Title: Homo sapiens TMEM39A Transmembrane protein 39A

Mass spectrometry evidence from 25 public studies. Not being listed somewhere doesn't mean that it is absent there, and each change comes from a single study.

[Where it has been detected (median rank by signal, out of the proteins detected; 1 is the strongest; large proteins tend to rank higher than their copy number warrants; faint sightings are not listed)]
* HFFF-TERT fibroblasts (Homo sapiens with Human betaherpesvirus 5) [rank 3900 of 6200 (1 study)]
* Huh7 cells [rank 5100 of 8600 (2 studies, 4500 to 5800)]
* induced pluripotent stem cells [rank 5400 of 8000 (1 study)]
* SW480 cells [rank 5700 of 8500 (1 study)]
* SW1463 cells [rank 5900 of 8600 (1 study)]
* MCF7 cells [rank 6100 of 8900 (1 study)]
* D283 Med cells [rank 6600 of 9600 (1 study)]

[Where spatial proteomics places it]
* nuclear outer membrane-endoplasmic reticulum membrane network [HEK293 cells]
* endoplasmic reticulum, including peroxisome [NCI-H322 cells]
* endoplasmic reticulum [HEK293 cells]

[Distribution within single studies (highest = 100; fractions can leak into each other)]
* HCC1569 cells 100, HCC1937 cells 75, HCC70 cells 67, BT-549 cells 63, down to SK-BR-3 cells 42
* HCC38 cells 100, BT-20 cells 84, HCC1143 cells 79, SUM149PT cells 69, down to MDA-MB-157 cells 51

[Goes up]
* 3D culture vs 2D adherent culture, control shGFP cells — human A673 Ewing sarcoma cells — 1.5× (n=3)
* doxycycline-induced EWSR1-FLI1 knockdown vs untreated — human EW-22 Ewing sarcoma cells with doxycycline-inducible EWSR1-FLI1 shRNA — 2.1× (n=3)
* replicative senescence vs proliferative cells — human IMR90 lung fibroblasts — 1.7× (n=4)
* 8 uM Bortezomib (4 h) vs untreated, proliferative cells — human IMR90 lung fibroblasts — 1.5× (n=4)
* day 7 of differentiation vs day 0 iPSCs — human Ff-I01 iPSCs differentiated into hepatocyte-like cells in 2D culture — 3× (n=3)
* day 9 of differentiation vs day 0 iPSCs — human Ff-I01 iPSCs differentiated into hepatocyte-like cells in 2D culture — 2.2× (n=3)
* day 11 of differentiation vs day 0 iPSCs — human Ff-I01 iPSCs differentiated into hepatocyte-like cells in 2D culture — 3.2× (n=3)
* day 13 of differentiation vs day 0 iPSCs — human Ff-I01 iPSCs differentiated into hepatocyte-like cells in 2D culture — 3× (n=3)
* CL1-5 cell line vs CL1-0 cell line — membrane proteins from human lung adenocarcinoma cell lines — 1.6× (n=3)
* JWJ-01-306 (5 days) vs DMSO — human pancreatic ductal adenocarcinoma cells — 1.7× (n=3)
* acidic pH 6.4 vs pH 7.4, both in hypoxia — human SW1222 colorectal cancer cells — 1.9× (n=3)

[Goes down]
* day 2 vs day 0 of neuronal differentiation — H9 human embryonic stem cells differentiating into induced neurons by NGN2 induction — 1.5× (n=2)
* day 4 vs day 0 of neuronal differentiation — H9 human embryonic stem cells differentiating into induced neurons by NGN2 induction — 2.2× (n=2)
* day 6 vs day 0 of neuronal differentiation — H9 human embryonic stem cells differentiating into induced neurons by NGN2 induction — 2.8× (n=2)
* day 8 vs day 0 of neuronal differentiation — H9 human embryonic stem cells differentiating into induced neurons by NGN2 induction — 4× (n=2); this study has 2 more such comparisons
* day 7 of neuronal induction vs undifferentiated iPSCs — human iPSC-derived cells carrying doxycycline-inducible NGN2, cultured feeder-free — quantified only in iPSC (n=3)
* day 14 of neuronal induction vs undifferentiated iPSCs — human iPSC-derived cells carrying doxycycline-inducible NGN2, cultured feeder-free — quantified only in iPSC (n=3)

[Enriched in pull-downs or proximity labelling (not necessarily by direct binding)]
* E273T envelope pull-down vs control pull-down — anti-FLAG pull-downs from human HaCaT keratinocytes expressing FLAG-tagged dengue virus envelope protein — quantified only in HaCaT E273T (n=3)
* FLAG-USP19 pull-down vs FLAG-MXRA8 pull-down — anti-FLAG pull-downs from human HEK293T cells — 3.2× (n=4)
* TurboID-TMEM120A vs TurboID-NES — streptavidin pull-downs from ER membrane fractions of human HEK293T cells treated with oleic acid — 6× (n=3)

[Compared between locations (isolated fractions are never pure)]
* membrane/organelle fraction vs cytosol, resting cells — Homo sapiens CD4+ T cells — 2.4× higher (n=3)